# Homo sapiens Neurofascin (NFASC)

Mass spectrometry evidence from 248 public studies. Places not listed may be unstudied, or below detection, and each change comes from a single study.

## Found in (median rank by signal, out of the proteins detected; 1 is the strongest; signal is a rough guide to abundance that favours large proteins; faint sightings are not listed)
  motor cortex [no. 42 of 3000 (1 study)]
  premotor cortex [no. 48 of 3700 (1 study)]
  brain parenchyma [no. 38 of 570 (1 study)]
  hippocampus [no. 120 of 4100 (3 studies, 110 to 210)]
  temporal cortex [no. 130 of 4800 (2 studies, 110 to 160)]
  frontal cortex [no. 130 of 3500 (6 studies, 85 to 260)]
  brain capillary [no. 43 of 390 (1 study)]
  cerebral cortex [no. 160 of 4600 (6 studies, 85 to 390)]
  substantia nigra [no. 140 of 3200 (4 studies, 77 to 310)]
  prefrontal cortex [no. 110 of 1600 (3 studies, 98 to 120)]
  cerebellum [no. 200 of 3700 (5 studies, 120 to 320)]
  brainstem [no. 220 of 4000 (1 study)]
  brain [no. 200 of 3200 (6 studies, 110 to 490)]
  occipital cortex [no. 230 of 3800 (1 study)]
  white matter [no. 170 of 2000 (6 studies, 66 to 320)]
  parietal cortex [no. 240 of 3700 (1 study)]
  temporal lobe [no. 240 of 3800 (1 study)]
  olfactory bulb [no. 220 of 3000 (2 studies, 200 to 240)]
  sensorimotor cortex [no. 240 of 3200 (1 study)]
  middle temporal gyrus [no. 250 of 3200 (1 study)]
  cerebral arteries [no. 92 of 430 (1 study)]
  dentate gyrus [no. 330 of 4900 (1 study)]
  Purkinje cells [no. 330 of 3400 (1 study)]
  dorsolateral prefrontal cortex [no. 340 of 2800 (1 study)]
  medulla oblongata [no. 370 of 2900 (1 study)]
  subplate [no. 220 of 830 (1 study)]
  cerebrospinal fluid [no. 210 of 740 (30 studies, middle half 160 to 260)]
  valve interstitial cells [no. 680 of 7600 (1 study)]
  spinal cord [no. 230 of 820 (1 study)]
  iPSC-derived neurons [no. 900 of 6900 (5 studies, 740 to 3200)]
  induced neurons [no. 840 of 5900 (5 studies, 660 to 1200)]
  pluripotent stem cell-derived neurons [no. 720 of 4100 (1 study)]
  cortical organoids [no. 830 of 4900 (3 studies, 620 to 1100)]
  cerebellar white matter [no. 350 of 890 (1 study)]
  vitreous humor [no. 300 of 640 (3 studies, 280 to 380)]
  glomerulus [no. 510 of 1800 (5 studies, 230 to 560)]
  iPSC-derived neural cells [no. 1100 of 8300 (1 study)]
  ARPE-19 cells [no. 1100 of 8300 (1 study)]
  cerebellar cortex [no. 430 of 1100 (2 studies, 300 to 550)]
  aqueous humor [no. 350 of 740 (6 studies, 270 to 480)]
  perirhinal cortex [no. 930 of 4900 (1 study)]
  dorsal subventricular zone [no. 400 of 770 (1 study)]
  high-grade glioma [no. 880 of 3500 (2 studies, 570 to 1200)]
  glomeruli [no. 940 of 3800 (2 studies, 840 to 1000)]
  brain organoids (Homo sapiens with Oropouche virus) [no. 1200 of 5200 (1 study)]
  meninges [no. 860 of 2800 (2 studies, 170 to 1500)]
  glioblastoma tumor [no. 930 of 3100 (1 study)]
  striatum [no. 490 of 840 (1 study)]
  foreskin fibroblasts [no. 1500 of 7200 (1 study)]
  lens [no. 520 of 880 (2 studies, 500 to 530)]
  trigeminal ganglion [no. 850 of 2300 (1 study)]
  iPSC-derived cortical neurons [no. 1300 of 5500 (2 studies, 320 to 2300)]
  TT cells [no. 1700 of 8100 (1 study)]
  hippocampal graft (Homo sapiens with Mus musculus) [no. 1700 of 7600 (1 study)]
  MRC-5 cells [no. 1500 of 5900 (1 study)]
  iPSC-derived dopaminergic neurons [no. 1900 of 8800 (1 study)]
  craniopharyngioma [no. 1200 of 3600 (1 study)]
  medulloblastoma tumor [no. 1900 of 8300 (1 study)]
  skin fibroblasts [no. 1800 of 7300 (2 studies, 1700 to 1900)]
  MRC-5 cells (Homo sapiens with Simian adenovirus Y25 with Severe acute respiratory syndrome coronavirus 2) [no. 1700 of 5900 (1 study)]
  iPSC-derived midbrain progenitor cells [no. 1800 of 6700 (1 study)]
  pancreatic neuroendocrine neoplasm [no. 1900 of 7000 (1 study)]
  HFF-1 cells [no. 1800 of 6500 (2 studies, 1100 to 2600)]
  medulloblastoma [no. 2200 of 7700 (2 studies, 1900 to 2500)]
  temporal artery [no. 1800 of 4200 (1 study)]
  glioblastoma cells [no. 2300 of 6800 (4 studies, 230 to 5000)]
  stem cell-derived islets [no. 1900 of 4700 (1 study)]
  COR-L24 cells [no. 2800 of 8500 (1 study)]
  iPSC-derived midbrain dopaminergic neurons [no. 2500 of 6800 (2 studies, 1700 to 3200)]
  hepatic stellate cells [no. 2400 of 6400 (1 study)]
  midbrain organoids [no. 2000 of 4400 (2 studies, 620 to 3400)]
  iPSC-derived neuronal cells [no. 2700 of 7600 (1 study)]
  dermal fibroblasts [no. 2300 of 5700 (6 studies, 660 to 4500)]
  astrocytes [no. 2300 of 5600 (1 study)]
  hCMEC/D3 cells [no. 1800 of 3200 (1 study)]
  coronary artery smooth muscle cells [no. 2000 of 3600 (2 studies, 1600 to 2300)]
  kidney tubulointerstitium [no. 2700 of 6800 (1 study)]
  pheochromocytoma cells [no. 2000 of 3600 (1 study)]
  mammary xenograft tumor (Homo sapiens with Mus musculus) [no. 3100 of 8100 (1 study)]
  intestine [no. 1800 of 2600 (1 study)]
  iPSC-derived astrocytes [no. 2800 of 6100 (2 studies, 2100 to 3400)]
  frontal lobe [no. 1900 of 3000 (1 study)]
  kidney tubules [no. 2500 of 5000 (1 study)]
  cerebral organoids [no. 2800 of 6100 (7 studies, 40 to 3000)]
  pancreatic islets [no. 3000 of 6900 (1 study)]
  adrenal gland [no. 3100 of 6900 (2 studies, 2900 to 3300)]
  telencephalic organoids [no. 2900 of 5900 (1 study)]
  cardiac fibroblasts [no. 2300 of 3900 (1 study)]
  spleen [no. 2100 of 3200 (1 study)]
  astrocytes (Homo sapiens with Severe acute respiratory syndrome coronavirus 2) [no. 2800 of 5600 (1 study)]
  astrocytes (Homo sapiens with Human immunodeficiency virus 1 with Severe acute respiratory syndrome coronavirus 2) [no. 2800 of 5600 (1 study)]
  dental pulp stem cells [no. 2500 of 4400 (1 study)]
  HD-MB03 cells [no. 2600 of 4300 (2 studies, 1800 to 3300)]
  tonsil [no. 2800 of 5000 (1 study)]
  3D bone model [no. 2300 of 3300 (1 study)]
  KCNR cells [no. 3700 of 8700 (1 study)]
  bone marrow mesenchymal stromal cells [no. 3200 of 5800 (1 study)]
  occipital artery [no. 2700 of 4200 (1 study)]
  kidney [no. 3400 of 6400 (1 study)]
  SK-N-BE(2) cells [no. 3800 of 7600 (1 study)]
  Mast97 cells [no. 4200 of 8700 (1 study)]
  NB1 cells [no. 4100 of 8300 (2 studies, 4100 to 4200)]
  induced pluripotent stem cells [no. 4000 of 7200 (1 study)]
  U2OS cells [no. 4400 of 8700 (3 studies, 3500 to 5700)]
  MAST109 cells [no. 4500 of 8700 (1 study)]
  SH-SY5Y cells [no. 4300 of 8100 (4 studies, 3800 to 4900)]
  NCI-H660 cells [no. 4900 of 9500 (1 study)]
  kidney cortex [no. 4000 of 6200 (1 study)]
  synovial fibroblasts [no. 3900 of 6000 (1 study)]
  U251 cells [no. 3800 of 5400 (1 study)]
  fibroblasts [no. 4200 of 6200 (2 studies, 3100 to 5300)]
  breast [no. 4600 of 7300 (1 study)]
  KYSE-270 cells [no. 5000 of 8300 (1 study)]
  embryoid bodies [no. 4700 of 7200 (1 study)]
  1321N1 cells [no. 5800 of 11000 (1 study)]
  SK-MEL-147 cells [no. 5100 of 8000 (1 study)]
  embryonic stem cells [no. 5500 of 9300 (2 studies, 4900 to 6100)]

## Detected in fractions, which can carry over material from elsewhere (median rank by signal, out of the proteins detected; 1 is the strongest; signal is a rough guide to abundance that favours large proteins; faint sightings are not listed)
  angular gyrus, Sarkosyl-soluble fraction [no. 32 of 4000 (1 study)]
  angular gyrus, sarkosyl-insoluble fraction [no. 50 of 7500 (1 study)]
  cerebral cortex, synaptoneurosomes [no. 91 of 5400 (1 study)]
  brain white matter, myelin [no. 100 of 4600 (1 study)]
  white matter, extracellular vesicles [no. 90 of 3500 (1 study)]
  hippocampus, RIPA buffer extract [no. 110 of 4200 (1 study)]
  Brodmann area 39 cortex, sarkosyl-insoluble fraction [no. 68 of 1200 (1 study)]
  Kelly cells, culture medium [no. 54 of 690 (1 study)]
  NB-19 cells, culture medium [no. 57 of 750 (1 study)]
  spinal cord, synaptoneurosomes [no. 170 of 5500 (1 study)]
  prefrontal cortex, large extracellular vesicles [no. 92 of 1100 (1 study)]
  HFFF-TERT fibroblasts, cell surface [no. 130 of 1900 (2 studies, 120 to 130)]
  cerebral organoids, extracellular vesicles [no. 120 of 1300 (1 study)]
  middle frontal gyrus, membranes [no. 150 of 1700 (1 study)]
  brain, total lysate [no. 130 of 1100 (1 study)]
  cerebrospinal fluid, bead-enriched fraction [no. 120 of 880 (1 study)]
  frontal cortex, aggregate-depleted supernatant [no. 160 of 1500 (1 study)]
  NCI-H2081 cells, culture medium [no. 160 of 1400 (1 study)]
  lens, urea-insoluble fraction [no. 88 of 400 (1 study)]
  subventricular zone, extracellular matrix [no. 120 of 700 (1 study)]
  HCC4018 cells, culture medium [no. 200 of 1500 (1 study)]
  cerebrospinal fluid, depleted of abundant proteins [no. 150 of 750 (3 studies, 89 to 160)]
  hippocampus, lysis buffer extract [no. 360 of 4300 (1 study)]
  retina, RIPA buffer extract [no. 380 of 4600 (1 study)]
  prefrontal cortex, small extracellular vesicles [no. 140 of 510 (1 study)]
  brain, extracellular vesicles [no. 300 of 2400 (2 studies, 270 to 330)]
  cerebral cortex, synaptosomes [no. 180 of 840 (1 study)]
  retina, lysis buffer extract [no. 420 of 4400 (1 study)]
  brain, sarkosyl-insoluble fraction [no. 320 of 2500 (1 study)]
  frontal cortex, high-speed pellet [no. 220 of 1100 (1 study)]
  cerebrospinal fluid, extracellular vesicles [no. 240 of 1300 (1 study)]
  Man-13 embryonic stem cells, culture medium [no. 340 of 2300 (1 study)]
  substantia nigra pars compacta, neuromelanin granules [no. 260 of 1200 (1 study)]
  frontal cortex, extracellular matrix [no. 240 of 900 (1 study)]
  keratinocytes, culture medium [no. 280 of 1200 (1 study)]
  pancreatic stellate cells, cell surface [no. 370 of 1800 (1 study)]
  HBEC34-KT cells, culture medium [no. 630 of 5000 (1 study)]
  ARPE-19 cells, early endosomes [no. 490 of 2600 (1 study)]
  PANC-1 cells, culture medium [no. 360 of 1200 (1 study)]
  brain, extracellular matrix [no. 360 of 1200 (1 study)]
  ASC52telo cells, extracellular vesicles [no. 650 of 3700 (1 study)]
  substantia nigra, neuromelanin granules [no. 480 of 1800 (1 study)]
  bone marrow mesenchymal stromal cells, culture medium [no. 510 of 1900 (1 study)]
  cerebral cortex, microvessels [no. 910 of 6100 (1 study)]
  HPDE cells, culture medium [no. 550 of 2000 (1 study)]
  dental pulp stem cells, culture medium [no. 600 of 2300 (1 study)]
  iPSC-derived astrocytes, culture medium [no. 740 of 3100 (1 study)]

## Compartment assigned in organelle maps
  plasma membrane [U2OS cells, iNeurons]

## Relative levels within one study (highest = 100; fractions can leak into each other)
  HCC1569 cells 100, HCC1187 cells 41, BT-549 cells 18, HCC1954 cells 15, down to LCC2 cells 11
  HCC2157 cells 100, SUM185PE cells 39, HCC1937 cells 34, BT-549 cells 33, down to HCC1599 cells 27
  hepatic stellate cells 100
  foreskin fibroblasts 100, induced pluripotent stem cells 24, embryoid bodies 16
  foreskin fibroblasts 100, embryonic stem cells 32, embryoid bodies 31
  foreskin fibroblasts 100, embryoid bodies 42, embryonic stem cells 36
  TT cells 100, COR-L24 cells 47, KYSE-270 cells 11
  subplate 100, cerebellar white matter 95, spinal cord 87, dorsal subventricular zone 47, down to cerebellar cortex 30

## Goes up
  human A375 melanoma cells; vemurafenib (24 h) vs untreated: 2.8× (n=3)
  human clear cell renal cell carcinoma (ccRCC) cell line cells; STBD1 siRNA knockdown vs control siRNA: 1.7× (n=3)
  human cerebral organoids derived from stem cells; day 25 vs day 0 of differentiation: 1.4× (n=4)
  human cerebral organoids derived from stem cells; day 43 vs day 0 of differentiation: 1.7× (n=4)
  human cerebral organoids derived from stem cells; day 70 vs day 0 of differentiation: 2.1× (n=4)
  human cerebral organoids derived from stem cells; day 120 vs day 0 of differentiation: 2× (n=4)
  human neural stem cells differentiated in culture for 14 days vs human neural stem cells in culture; 14 days of differentiation (PBS) vs undifferentiated: 7.3× (n=3)
  human hiPSC-derived Ngn2-induced neurons vs human hiPSCs; Ngn2-induced neurons (18 days) vs hiPSCs: 73× (n=2)
  H9 human embryonic stem cells differentiating into induced neurons by NGN2 induction; day 1 vs day 0 of neuronal differentiation: 3.4× (n=2)
  H9 human embryonic stem cells differentiating into induced neurons by NGN2 induction; day 2 vs day 0 of neuronal differentiation: 3.4× (n=2)
  H9 human embryonic stem cells differentiating into induced neurons by NGN2 induction; day 4 vs day 0 of neuronal differentiation: 2.4× (n=2)
  H9 human embryonic stem cells differentiating into induced neurons by NGN2 induction; day 6 vs day 0 of neuronal differentiation: 4.5× (n=2); this study has 3 more such comparisons
  human iPSC-derived cells carrying doxycycline-inducible NGN2, cultured feeder-free; day 7 of neuronal induction vs undifferentiated iPSCs: 25× (n=3)
  human iPSC-derived cells carrying doxycycline-inducible NGN2, cultured feeder-free; day 14 of neuronal induction vs undifferentiated iPSCs: 23× (n=3)
  human KOLF2.1J iPSCs differentiated into neurons in culture; day 3 of neuronal differentiation vs undifferentiated iPSCs: 6.5× (n=5)
  human KOLF2.1J iPSCs differentiated into neurons in culture; day 7 of neuronal differentiation vs undifferentiated iPSCs: 31× (n=5)
  human KOLF2.1J iPSCs differentiated into neurons in culture; day 10 of neuronal differentiation vs undifferentiated iPSCs: 31× (n=5)
  human KOLF2.1J iPSCs differentiated into neurons in culture; day 14 of neuronal differentiation vs undifferentiated iPSCs: 37× (n=5); this study has 2 more such comparisons
  human NGN3-inducible iPSC-derived neurons (NGN3m line) differentiated in culture; day 5 vs day 0 of doxycycline-induced NGN3 differentiation: quantified only in Day 5 (n=3)
  human NGN3-inducible iPSC-derived neurons (NGN3m line) differentiated in culture; day 5 vs day 3 of doxycycline-induced NGN3 differentiation: quantified only in Day 5 (n=3)
  human LUHMES cells differentiated towards neurons in culture; day 15 of differentiation vs day 0, wild type: quantified only in WT day 15 (n=3)
  human PANC-1 pancreatic cancer cells; RMC-7977 (168 h) vs DMSO: quantified only in RASi 168 h (n=3)
  cell surface proteins of human SH-SY5Y cells; sacsin knockout vs wild type: 39× (n=3)
  human SH-SY5Y neuroblastoma cells; differentiated vs undifferentiated, wild type: quantified only in Diff WT (n=3)
  human SH-SY5Y neuroblastoma cells; retinoic acid in 10% FBS for 6 days vs undifferentiated: 2.6× (n=3)
  human SH-SY5Y neuroblastoma cells; retinoic acid then retinoic acid plus TPA in 10% FBS for 6 days vs undifferentiated: 5.6× (n=3)
  human SH-SY5Y neuroblastoma cells; retinoic acid in 3% FBS for 6 days vs undifferentiated: 2.9× (n=3)
  human SH-SY5Y neuroblastoma cells; retinoic acid then retinoic acid plus TPA in 3% FBS for 6 days vs undifferentiated: 4.1× (n=3)
  intact dorsal forebrain-enriched telencephalic organoids grown from human H9 embryonic stem cells; day 60 vs day 40: 1.4× (n=3)
  human U2OS cells; EL133 vs DMSO: 1.5× (n=4)
  human UM-Chor1 chordoma cells expressing Cas9; TBXT-inhibiting DARPin D4 vs control DARPin E3_5, both with non-targeting sgRNA: 2.1× (n=3)
  human UM-Chor1 chordoma cells expressing Cas9; TBXT-inhibiting DARPin D4 vs control DARPin E3_5, both with IGFBP3 knockout: 1.9× (n=3)
  human WaGa Merkel cell carcinoma cells; TA shRNA knockdown vs wild type (10 days): 1.5× (n=3)
  human WI-38 fibroblast cells; aging vs control: 2.5×

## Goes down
  adrenal gland tissue from children; adrenocortical tumour vs normal adrenal tissue: 2.3× (n=32)
  primary human brain astrocytes cultured from healthy cortical tissue; SARS-CoV-2 infection vs mock: 1.5× (n=3)
  primary human brain astrocytes cultured from healthy cortical tissue; HIV-1 and SARS-CoV-2 co-infection vs mock: 1.6× (n=3)
  brain microvessels isolated from post-mortem human cortex; development group (neonates and infants) vs children and adults: 4.2× (n=10)
  cerebrospinal fluid from human patients; subarachnoid hemorrhage vs control: 1.7× (n=4)
  CT5-3hTERT cancer-associated fibroblast spheroids; everolimus vs DMSO: 2.2× (n=3)
  CT5-3hTERT cancer-associated fibroblast spheroids; omipalisib vs DMSO: 2.3× (n=3)
  normal human dermal fibroblasts cultured in vitro; conversion into adipocyte-like cells vs non-converted fibroblasts: 4× (n=6)
  embryoid bodies differentiated from human hi12 iPSCs vs human hi12 induced pluripotent stem cells; embryoid bodies vs iPSCs: 1.4× (n=3)
  human HFFF-TERT fibroblasts, cell-surface glycoprotein enrichment; vaccinia virus infection (18 h) vs mock: 1.7× (n=2)
  human induced pluripotent stem cells 201B7 vs human dermal fibroblasts HDF1388 in culture; iPSC 201B7 vs parental dermal fibroblasts: 10× (n=3)
  human iPSC-derived (KOLF2.1J) neurons differentiated for 21 days; HSV-1 (MOI 0.1, 5 days) vs mock infection: 1.8× (n=3)
  human iPSC-derived (KOLF2.1J) neurons differentiated for 21 days; HSV-1 (MOI 1, 5 days) vs mock infection: 2.1× (n=3)
  neurons differentiated from human pluripotent stem cells; fragile X syndrome vs control: 1.7× (n=4)
  in vitro differentiated human SGBS adipocytes; 10 µM TBBPA vs DMSO (4 days): 2.1× (n=4)
  in vitro differentiated human SGBS adipocytes; 10 µM TBBPS vs DMSO (4 days): 2.2× (n=4)
  in vitro differentiated human SGBS adipocytes; rosiglitazone vs DMSO (8 days): 4.8× (n=3)
  in vitro differentiated human SGBS adipocytes; 10 µM TBBPS vs DMSO (8 days): 3.5× (n=4); this study has 2 more such comparisons
  human SH-SY5Y neuroblastoma cells; heterozygous USP7 knockout vs wild type, differentiated: 2.4× (n=3)
  human U251 glioblastoma cells; 10 µM ALGERNON (72 h) vs untreated: 1.5× (n=3)
  laser-microdissected formalin-fixed post-mortem human brain tissue; MS chronic inactive lesion vs control white matter: 3× (n=3)

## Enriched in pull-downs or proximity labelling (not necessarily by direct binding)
  streptavidin pull-downs from patient-derived glioblastoma culture U3047MG; endocytosed biotinylated capture vs control capture, hypoxia: 7.8× (n=3)
  streptavidin pull-downs from patient-derived glioblastoma culture U3017MG; surface-biotinylated capture vs control capture, hypoxia: 7.6× (n=3)
  streptavidin pull-downs from patient-derived glioblastoma culture U3017MG; endocytosed biotinylated capture vs control capture, hypoxia: 5.1× (n=3)
  surface-biotinylated proteins from human U-87 MG glioblastoma cells; biotin-labelled surface pull-down vs no-biotin control: quantified only in U87 biotin (n=3)
  streptavidin pull-downs from human U87MG glioma cells; surface-biotinylated capture vs control capture, hypoxia: quantified only in Surface hypoxia (n=3)
  streptavidin pull-downs from human U87MG glioma cells; endocytosed biotinylated capture vs control capture, hypoxia: quantified only in Endocytosed hypoxia (n=3)

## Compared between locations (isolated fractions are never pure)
  extracellular vesicles isolated by density gradient from postmortem brain tissue of individuals with Alzheimer's disease; density fraction 4 (endo-lysosomal-enriched EVs) vs fraction 1 (plasma membrane-enriched EVs): 1.5× lower (n=8)
  Homo sapiens; artery vs adjacent parenchyma, non-demented control: 2.2× lower (n=4)
  cortical brain tissue of healthy adult humans; isolated cerebral vessels vs bulk cortical tissue: 15× lower (n=4)
  Homo sapiens cerebrospinal fluid; extracellular vesicles vs input CSF: 2.2× lower (n=2, technical repeats)
  Homo sapiens; fibroblasts vs iPSCs: 4.1× higher (n=3)
  Homo sapiens; foreskin fibroblasts vs H9 embryonic stem cells: 3× higher (n=3)
  Homo sapiens; foreskin fibroblasts vs HS980 embryonic stem cells: 2.7× higher (n=3)
  Homo sapiens; hepatic stellate cells vs hepatocytes: quantified only in Stellate cells (n=3)
  Homo sapiens iPSC-derived cortical neurons; neurites vs somata, wild-type ZNF804A: 1.7× higher (n=5)
  Homo sapiens; islets vs exocrine tissue, non-pregnant: 3.3× higher (n=6)
  formalin-fixed paraffin-embedded mid-gestation human fetal brain tissue (14-16 gestational weeks); spinal cord vs cerebral cortex: 1.8× higher (n=6)
  Homo sapiens white matter; purified myelin vs white matter homogenate: 2× higher (n=2)
  laser-microdissected formalin-fixed post-mortem human brain tissue; white matter vs cortex in control brain: 1.7× higher (n=3)